# SM 32:0;O2

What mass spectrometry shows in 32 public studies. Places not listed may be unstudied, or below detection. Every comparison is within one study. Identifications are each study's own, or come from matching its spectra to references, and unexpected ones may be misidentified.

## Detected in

blood plasma (Homo sapiens)	6 studies
A549 cells (Homo sapiens)	2 studies
follicular fluid (Bos taurus)	1 study
17CM98 cells (Canis lupus familiaris)	1 study
Abram cells (Canis lupus familiaris)	1 study
Angus cells (Canis lupus familiaris)	1 study
Bliley cells (Canis lupus familiaris)	1 study
CML6M cells (Canis lupus familiaris)	1 study
CTAC cells (Canis lupus familiaris)	1 study
Cindy-HSA cells (Canis lupus familiaris)	1 study
D17 cells (Canis lupus familiaris)	1 study
DH82 cells (Canis lupus familiaris)	1 study
Gracie cells (Canis lupus familiaris)	1 study
Kinsey cells (Canis lupus familiaris)	1 study
McKinley cells (Canis lupus familiaris)	1 study
OS24 cells (Canis lupus familiaris)	1 study
OSA8 cells (Canis lupus familiaris)	1 study
PARKS cells (Canis lupus familiaris)	1 study
SB cells (Canis lupus familiaris)	1 study
Tyler1 cells (Canis lupus familiaris)	1 study
Tyler2 cells (Canis lupus familiaris)	1 study
Yamane cells (Canis lupus familiaris)	1 study
urine (Homo sapiens)	1 study
liver (Homo sapiens)	1 study
22Rv1 cells (Homo sapiens)	1 study
HCT116 cells (Homo sapiens)	1 study
superior frontal grey matter (Homo sapiens)	1 study
superior frontal white matter (Homo sapiens)	1 study
superior parietal grey matter (Homo sapiens)	1 study
superior parietal white matter (Homo sapiens)	1 study
A549 cells (Homo sapiens with Rickettsia parkeri)	1 study
blood serum (Homo sapiens)	1 study
aortic valve (Homo sapiens)	1 study
U2OS cells (Homo sapiens)	1 study
MIA PaCa-2 cells (Homo sapiens)	1 study
blood (Homo sapiens)	1 study
RCC4 cells (Homo sapiens)	1 study
white adipose tissue (Homo sapiens)	1 study
juvenile whole animal (Metacarcinus magister)	1 study
inguinal adipose tissue (Mus musculus)	1 study
perigonadal adipose tissue (Mus musculus)	1 study
lung (Mus musculus)	1 study
blood plasma (Mus musculus)	1 study
liver (Mus musculus)	1 study
CD8+ T cells (Mus musculus)	1 study
mPDAC1 cells (Mus musculus)	1 study
pancreatic cancer cells (Mus musculus)	1 study
bone marrow-derived macrophages (Mus musculus)	1 study
cultured cells (Mycoplasma mycoides)	1 study
cultured cells (Trypanosoma brucei brucei)	1 study

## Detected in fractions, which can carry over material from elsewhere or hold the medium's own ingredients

heart, mitochondria (Mus musculus)	1 study

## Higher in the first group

fibrotic vs mildly diseased section — tricuspid aortic valve tissue from female patients with fibro-calcific aortic valve disease — 3.5x (n=6)
calcific vs mildly diseased section — tricuspid aortic valve tissue from female patients with fibro-calcific aortic valve disease — 3.9x (n=6)
calcific vs mildly diseased section — tricuspid aortic valve tissue from male patients with fibro-calcific aortic valve disease — 2x (n=8)
calcific vs mildly diseased section — bicuspid aortic valve tissue from female patients with fibro-calcific aortic valve disease — 3.4x (n=4)
lauric acid-rich diet vs normal chow, both with vehicle — plasma of female mice with experimental autoimmune encephalomyelitis — 15x (n=9)
LPS plus IFNγ vs untreated — bone marrow-derived macrophages from mice — 1.7x (n=4)
phosphoethanolamine (1 day) vs control medium — activated OT-I CD8+ T cells from mice expanded in culture — 1.6x (n=5)
phosphoethanolamine (3 days) vs control medium — activated OT-I CD8+ T cells from mice expanded in culture — 3.1x (n=5)
phosphoethanolamine (5 days) vs control medium — activated OT-I CD8+ T cells from mice expanded in culture — 2.5x (n=5)
outer layer of 3D spheroid vs 2D monolayer — human HCT 116 colon carcinoma cells — 2.3x (n=4)

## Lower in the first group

trans fat high-fat diet vs cis fat high-fat diet — blood plasma of Ldlr-/- mice fed a high-fat diet — 1.7x (n=10)
MMV688279 (0.5 µM, 5 h) vs DMSO — cultured bloodstream-form Trypanosoma brucei brucei strain 427 cells — 2.1x (n=4)
MMV688776 (0.5 µM, 5 h) vs DMSO — cultured bloodstream-form Trypanosoma brucei brucei strain 427 cells — 1.8x (n=3)
MMV688796 (0.5 µM, 5 h) vs DMSO — cultured bloodstream-form Trypanosoma brucei brucei strain 427 cells — 1.9x (n=3)
MMV688797 (0.5 µM, 5 h) vs DMSO — cultured bloodstream-form Trypanosoma brucei brucei strain 427 cells — 2.2x (n=4)
MMV688958 (0.5 µM, 5 h) vs DMSO — cultured bloodstream-form Trypanosoma brucei brucei strain 427 cells — 1.7x (n=4)
palmitate vs ethanol vehicle — spent culture medium of human Huh7 cells grown in delipidated medium — 1.9x (n=3)
elaidate-d17 vs ethanol vehicle — spent culture medium of human Huh7 cells grown in delipidated medium — 2.2x (n=3)